== Proteins of Nitratidesulfovibrio vulgaris Hildenborough whole cells grown on hydrogen, acetate and sulfate (1 to 191 of 955) ==

Nitratidesulfovibrio vulgaris Hildenborough, formerly Desulfovibrio vulgaris, is a model anaerobic sulfate-reducing bacterium that oxidizes lactate or hydrogen and passes the electrons to sulfate, producing sulfide. Here the strain was grown anoxically on hydrogen as electron donor, acetate as carbon source and sulfate as electron acceptor, without the antibiotic sulfamethoxazole. It served as the untreated reference in a study of how the bacterium transforms that antibiotic. Whole cell pellets were taken in late stationary phase after about a month, broken by freeze–thaw and digested with trypsin for shotgun proteomics.

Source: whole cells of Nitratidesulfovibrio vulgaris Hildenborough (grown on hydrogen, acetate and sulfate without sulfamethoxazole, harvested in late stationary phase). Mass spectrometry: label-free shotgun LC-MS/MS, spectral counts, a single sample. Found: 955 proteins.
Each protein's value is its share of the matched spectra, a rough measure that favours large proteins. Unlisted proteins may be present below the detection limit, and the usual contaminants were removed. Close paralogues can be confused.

1. DVU_1422 – OmpA family protein [Q72C62]; 3.3%
2. aprA – Adenylyl-sulphate reductase, alpha subunit [Q72DT2]; 2.8%
3. groEL – Chaperonin GroEL [Q72AL6]; 2.3%
4. atpA – ATP synthase subunit alpha [Q72E02]; 2.2%
5. atpD – ATP synthase subunit beta [Q72E04]; 1.9%
6. dsvB – Sulfite reductase, dissimilatory-type subunit beta [P45575]; 1.4%
7. DVU_0849 – Heterodisulfide reductase, iron-sulfur-binding subunit, putative [Q72DT0]; 1.1%
8. sat – sulfate adenylyltransferase [Q72CI8]; 1.1%
9. poR – Pyruvate:ferredoxin oxidoreductase [Q726T1]; 1.1%
10. feoB – Ferrous iron transport protein B [Q728N2]; 0.87%
11. glpK – Glycerol kinase [Q726H4]; 0.87%
12. rpoB – DNA-directed RNA polymerase subunit beta [Q727C7]; 0.83%
13. DVU_1833 – Phosphoenolpyruvate synthase [Q72B07]; 0.83%
14. tuf – Elongation factor Tu [Q727D5]; 0.74%
15. rpoC – DNA-directed RNA polymerase subunit beta' [Q727C6]; 0.7%
16. ilvC – Ketol-acid reductoisomerase (NADP(+)) [Q72CA6]; 0.67%
17. DVU_0133 – Uncharacterized protein [Q72FT0]; 0.63%
18. qrcB – Menaquinone reductase, molybdopterin-binding-like subunit [Q72E84]; 0.6%
19. DVU_1013 – Type I secretion outer membrane protein, TolC family [Q72DB6]; 0.6%
20. DVU_0848 – Heterodisulfide reductase, putative [Q72DT1]; 0.59%
21. DVU_1834 – Pyruvate carboxylase [Q72B06]; 0.57%
22. DVU_0253 – D-lactate dehydrogenase (cytochrome) [Q72FG1]; 0.55%
23. DVU_1012 – Hemolysin-type calcium-binding repeat protein [Q72DB7]; 0.54%
24. tnaA – Tryptophanase [Q729Z3]; 0.53%
25. pnp – Polyribonucleotide nucleotidyltransferase [Q72ER6]; 0.52%
26. dsvA – Sulfite reductase, dissimilatory-type subunit alpha [P45574]; 0.52%
27. pal – Peptidoglycan-associated lipoprotein [Q726K3]; 0.49%
28. aor – Aldehyde:ferredoxin oxidoreductase, tungsten-containing [Q72CV4]; 0.49%
29. atpG – ATP synthase gamma chain [Q72E03]; 0.45%
30. ald – Alanine dehydrogenase [Q72EK7]; 0.44%
31. DVU_2309 – Methyl-accepting chemotaxis protein, putative [Q729P1]; 0.44%
32. DVU_0881 – Elongation factor G [Q72DP8]; 0.44%
33. putA – L-glutamate gamma-semialdehyde dehydrogenase [Q725V6]; 0.41%
34. infB – Translation initiation factor IF-2 [Q72ER1]; 0.39%
35. hysA – Periplasmic [Q72AS3]; 0.38%
36. aprB – Adenylylsulphate reductase, beta subunit [Q72DT3]; 0.38%
37. DVU_0148 – Lipoprotein, putative [Q72FR5]; 0.36%
38. DVU_0851 – Uncharacterized protein [Q72DS8]; 0.35%
39. DVU_0100 – TonB-dependent receptor [Q72FW3]; 0.34%
40. glyA – Serine hydroxymethyltransferase [Q72CT0]; 0.33%
41. DVU_3033 – Iron-sulfur cluster-binding protein [Q726S3]; 0.33%
42. rpsA – Small ribosomal subunit protein bS1 [Q726F8]; 0.33%
43. DVU_2059 – Glycosyl transferase, group 2 family protein [Q72AD8]; 0.31%
44. fdnG-2 – Formate dehydrogenase, alpha subunit, selenocysteine-containing [Q728X0]; 0.31%
45. DVU_0850 – Heterodisulfide reductase, transmembrane subunit, putative [Q72DS9]; 0.3%
46. atpF – ATP synthase subunit b [Q72E00]; 0.3%
47. DVU_3212 – Pyridine nucleotide-disulfide oxidoreductase [Q726E1]; 0.3%
48. rpoA – DNA-directed RNA polymerase subunit alpha [Q72CF4]; 0.29%
49. bamA – Outer membrane protein assembly factor BamA [Q729H8]; 0.29%
50. DVU_2077 – PBS lyase HEAT domain protein repeat-containing protein [Q72AC0]; 0.29%
51. DVU_0608 – Methyl-accepting chemotaxis protein [Q72EH0]; 0.29%
52. DVU_0430 – Ech hydrogenase, subunit EchE, putative [Q72EY8]; 0.29%
53. rpsD – Small ribosomal subunit protein uS4 [Q72CF5]; 0.28%
54. fusA – Elongation factor G [Q72CI3]; 0.28%
55. DVU_1067 – Membrane protein, Bmp family [Q72D62]; 0.28%
56. atpH – ATP synthase subunit delta [Q72E01]; 0.28%
57. guaB – Inosine-5'-monophosphate dehydrogenase [Q72D85]; 0.27%
58. katA – Catalase [Q72WJ8]; 0.27%
59. pyk – Pyruvate kinase [Q728T8]; 0.27%
60. DVU_1993 – Cation-transporting ATPase, E1-E2 family [Q72AJ9]; 0.27%
61. pgk – Phosphoglycerate kinase [P62412]; 0.27%
62. DVU_2774 – CBS domain protein/ACT domain protein [Q727T0]; 0.27%
63. DVU_0964 – Glu/Leu/Phe/Val dehydrogenase family protein [Q72DG5]; 0.27%
64. DVU_0591 – Methyl-accepting chemotaxis protein [Q72EI7]; 0.27%
65. eno – Enolase [Q72F92]; 0.27%
66. rplD – Large ribosomal subunit protein uL4 [Q72CH9]; 0.27%
67. gap-1 – Glyceraldehyde-3-phosphate dehydrogenase [Q72EL3]; 0.26%
68. nrfA – Cytochrome c nitrite reductase subunit NrfA [Q72EF3]; 0.25%
69. mreB-1 – Cell shape-determining protein MreB [Q72DZ0]; 0.25%
70. rplB – Large ribosomal subunit protein uL2 [Q72CH7]; 0.25%
71. DVU_2100 – Universal stress protein family [Q72A97]; 0.25%
72. ettA – Energy-dependent translational throttle protein EttA [Q728L7]; 0.25%
73. DVU_1857 – Methyl-accepting chemotaxis protein [Q72AY3]; 0.25%
74. rpsE – Small ribosomal subunit protein uS5 [Q72CG3]; 0.24%
75. DVU_1065 – Periplasmic chaperone PpiD [Q72D64]; 0.24%
76. rplI – Large ribosomal subunit protein bL9 [Q72DH1]; 0.24%
77. DVU_1287 – Reductase, iron-sulfur binding subunit, putative [Q72CJ6]; 0.23%
78. rplY – Large ribosomal subunit protein bL25 [Q72BR0]; 0.23%
79. rpsB – Small ribosomal subunit protein uS2 [Q72DQ5]; 0.23%
80. DVU_1289 – Reductase, iron-sulfur binding subunit, putative [Q72CJ4]; 0.23%
81. DVU_1782 – Iron-sulfur cluster-binding protein [Q72B56]; 0.23%
82. ahcY – Adenosylhomocysteinase [Q72EH1]; 0.22%
83. DVU_0671 – Glutamate synthase domain-containing protein [Q72EA7]; 0.22%
84. glcD – Glycolate oxidase, subunit GlcD [Q726S9]; 0.22%
85. guaA – GMP synthase [glutamine-hydrolyzing] [Q72D86]; 0.21%
86. nusA – Transcription termination/antitermination protein NusA [Q72EQ9]; 0.21%
87. rpsG – Small ribosomal subunit protein uS7 [Q72CI4]; 0.21%
88. roO – Rubredoxin-oxygen oxidoreductase [Q726B7]; 0.21%
89. DVU_0460 – 2-amino-3,7-dideoxy-D-threo-hept-6-ulosonate synthase [Q72EV8]; 0.21%
90. fdnG-1 – Formate dehydrogenase, alpha subunit, selenocysteine-containing [Q72EJ1]; 0.21%
91. DVU_0979 – phosphoenolpyruvate--glycerone phosphotransferase [Q72DF0]; 0.21%
92. rplV – Large ribosomal subunit protein uL22 [Q72CH5]; 0.2%
93. ftsH – ATP-dependent zinc metalloprotease FtsH [Q72CK5]; 0.2%
94. DVU_0761 – Lipoprotein, putative [Q72E18]; 0.19%
95. DVU_2349 – glycogen phosphorylase [Q729K1]; 0.19%
96. DVU_1537 – Lipoprotein, putative [Q72BU7]; 0.19%
97. DVU_1020 – HD domain/sensory box protein [Q72DA9]; 0.18%
98. glnN – Glutamine synthetase, type III [Q72CM5]; 0.18%
99. hynA-1 – Periplasmic [Q72AS0]; 0.18%
100. ftsA – Cell division protein FtsA [Q728V2]; 0.18%
101. DVU_2379 – Peptidase, M16 family, putative [Q729H2]; 0.18%
102. DVU_3132 – Glycerol-3-phosphate dehydrogenase [Q726H6]; 0.18%
103. pheT – Phenylalanine--tRNA ligase beta subunit [Q728S0]; 0.18%
104. asd – Aspartate-semialdehyde dehydrogenase [Q726Q8]; 0.18%
105. leuA – 2-isopropylmalate synthase [Q726X5]; 0.18%
106. metK – S-adenosylmethionine synthase [Q729A3]; 0.18%
107. DVU_1869 – Methyl-accepting chemotaxis protein [Q72AX1]; 0.18%
108. DVU_2427 – Uncharacterized protein [Q729C4]; 0.18%
109. DVU_0780 – ATP synthase F0, B' subunit, putative [Q72DZ9]; 0.18%
110. rplF – Large ribosomal subunit protein uL6 [Q72CG5]; 0.18%
111. DVU_1468 – Probable periplasmic serine endoprotease DegP-like [Q72C16]; 0.18%
112. glyS – Glycine--tRNA ligase beta subunit [Q72AU3]; 0.17%
113. cheA-3 – Chemotaxis protein CheA [Q72AC5]; 0.17%
114. DVU_3355 – SPFH domain/Band 7 family protein [Q725R9]; 0.17%
115. DVU_0599 – Carbon starvation protein A, putative [Q72EH9]; 0.17%
116. DVU_0264 – Ferredoxin, 4Fe-4S, putative [Q72FF0]; 0.17%
117. rpsM – Small ribosomal subunit protein uS13 [Q72CF7]; 0.17%
118. DVU_0453 – DNA 3'-5' helicase [Q72EW5]; 0.16%
119. rpsC – Small ribosomal subunit protein uS3 [Q72CH4]; 0.16%
120. DVU_0935 – Methyl-accepting chemotaxis protein [Q72DJ4]; 0.16%
121. pta – Phosphate acetyltransferase [Q726S7]; 0.16%
122. DVU_3190 – FG-GAP repeat protein [Q725K4]; 0.15%
123. DVU_2752 – Rhodanese-like domain protein [Q727V2]; 0.15%
124. recA – Protein RecA [P62214]; 0.15%
125. DVU_3071 – Oxidoreductase, FAD/iron-sulfur cluster-binding domain protein [Q726N5]; 0.15%
126. DVU_0535 – Protein DVU_0535 [P33389]; 0.15%
127. rplL – Large ribosomal subunit protein bL12 [Q727C8]; 0.15%
128. DVU_1951 – Indolepyruvate oxidoreductase subunit IorA [Q72AP1]; 0.15%
129. rplJ – Large ribosomal subunit protein uL10 [Q727C9]; 0.14%
130. ugd – UDP-glucose 6-dehydrogenase [Q72AT3]; 0.14%
131. DVU_0949 – Conserved domain protein [Q72DI0]; 0.14%
132. carB – Carbamoyl phosphate synthase large chain [Q72FQ1]; 0.14%
133. secA – Protein translocase subunit SecA [Q72DV4]; 0.14%
134. DVU_0961 – DUF748 domain-containing protein [Q72DG8]; 0.14%
135. rnr – Ribonuclease R [Q728Y5]; 0.14%
136. DVU_0684 – Protein HflK [Q72E94]; 0.14%
137. alaS – Alanine--tRNA ligase [P61700]; 0.14%
138. DVU_2225 – Acetyl-coenzyme A carboxylase carboxyl transferase subunits beta/alpha [Q729X2]; 0.14%
139. yajC – Sec translocon accessory complex subunit YajC [Q72B19]; 0.14%
140. DVU_0261 – Universal stress protein family [Q72FF3]; 0.14%
141. glnA – Glutamine synthetase, type I [Q725N2]; 0.14%
142. DVU_3028 – Glycolate oxidase iron-sulfur subunit [Q726S8]; 0.14%
143. DVU_0149 – Probable membrane transporter protein [Q72FR4]; 0.14%
144. rplA – Large ribosomal subunit protein uL1 [Q727D0]; 0.14%
145. DVU_2109 – Iron-sulfur cluster carrier protein [Q72A88]; 0.14%
146. cheR-2 – protein-glutamate O-methyltransferase [Q72AC1]; 0.14%
147. DVU_0461 – Predicted 3-dehydroquinate synthase [Q72EV7]; 0.14%
148. DVU_0954 – Organic solvent tolerance protein, putative [Q72DH5]; 0.14%
149. DVU_1975 – Methyl-accepting chemotaxis protein [Q72AL7]; 0.14%
150. DVU_0566 – GAF domain protein [Q72EL2]; 0.14%
151. tkt – Transketolase [Q728S3]; 0.14%
152. DVU_0398 – HMGL-like domain protein [Q72F17]; 0.14%
153. DVU_2792 – Electron transport complex protein RnfC, putative [Q727R3]; 0.13%
154. hup-1 – Integration host factor subunit alpha [Q72F19]; 0.13%
155. hup-3 – DNA-binding protein HU [Q72B43]; 0.13%
156. thrS – Threonine--tRNA ligase [Q728R5]; 0.13%
157. secD – Protein translocase subunit SecD [Q72B20]; 0.13%
158. DVU_3379 – Vitamin B12-dependent ribonucleotide reductase [Q725P5]; 0.13%
159. DVU_2138 – LUD domain-containing protein [Q72A59]; 0.13%
160. moeA – Molybdopterin molybdenumtransferase [Q726W6]; 0.13%
161. rpoD – RNA polymerase sigma factor SigA [Q72B50]; 0.13%
162. valS – Valine--tRNA ligase [Q72E47]; 0.13%
163. DVU_0060 – Efflux transporter, RND family, MFP subunit [Q72G03]; 0.13%
164. dnaK – Chaperone protein DnaK [Q72DW8]; 0.13%
165. DVU_0169 – Oligopeptide/dipeptide ABC transporter, periplasmic oligopeptide/dipeptide-binding protein [Q72FP4]; 0.13%
166. DVU_2085 – Snf2 family protein [Q72AB2]; 0.13%
167. rplE – Large ribosomal subunit protein uL5 [Q72CG8]; 0.13%
168. purA – Adenylosuccinate synthetase [Q725K9]; 0.13%
169. DVU_0722 – Response regulator [Q72E57]; 0.13%
170. DVU_3097 – Outer membrane efflux protein [Q726L0]; 0.13%
171. DVU_3176 – UDP-glucose/GDP-mannose dehydrogenase family protein [Q725J7]; 0.12%
172. DVU_0132 – Probable membrane transporter protein [Q72FT1]; 0.12%
173. rpsJ – Small ribosomal subunit protein uS10 [Q72CI1]; 0.12%
174. rplO – Large ribosomal subunit protein uL15 [Q72CG1]; 0.12%
175. DVU_2105 – Uncharacterized protein [Q72A92]; 0.12%
176. ileS – Isoleucine--tRNA ligase [Q72AR5]; 0.12%
177. asnS – Asparagine--tRNA ligase [Q72G53]; 0.12%
178. DVU_1887 – Damage-control phosphatase ARMT1-like metal-binding domain-containing protein [Q72AV3]; 0.12%
179. DVU_2738 – Methyl-accepting chemotaxis protein [Q727W6]; 0.12%
180. ilvD – Dihydroxy-acid dehydratase [Q725Q1]; 0.12%
181. DVU_0283 – AhpF family protein/thioredoxin reductase [Q72FD1]; 0.12%
182. ribH – 6,7-dimethyl-8-ribityllumazine synthase [P61940]; 0.12%
183. DVU_0440 – UPF0597 protein DVU_0440 [Q72EX8]; 0.12%
184. hisG – ATP phosphoribosyltransferase [P62364]; 0.12%
185. qrcC – Menaquinone reductase, iron-sulfur cluster-binding subunit [Q72E85]; 0.12%
186. DVU_0465 – Anthranilate synthase, component I [Q72EV3]; 0.12%
187. gap-2 – Glyceraldehyde-3-phosphate dehydrogenase [Q72A53]; 0.12%
188. DVU_1952 – Ancillary SecYEG translocon subunit/Cell division coordinator CpoB TPR domain-containing protein [Q72AP0]; 0.12%
189. dapL – LL-diaminopimelate aminotransferase [Q72BI1]; 0.12%
190. ppaC – inorganic diphosphatase [Q72BJ9]; 0.12%
191. rho – Transcription termination factor Rho [Q72BR3]; 0.12%

The dissimilatory sulfate reduction pathway is prominent among the upper ranks: adenylyl-sulfate reductase (AprA, AprB), sulfate adenylyltransferase (Sat) and both subunits of dissimilatory sulfite reductase. A subunit of the membrane menaquinone reductase (QrcB) and heterodisulfide-reductase-like proteins sit alongside them, together with ATP synthase and pyruvate:ferredoxin oxidoreductase. Values are each protein's share of all spectra in the sample, not absolute amounts. They come from cells in late stationary phase, so growth-related proteins such as ribosomal subunits may rank lower than in actively dividing cultures.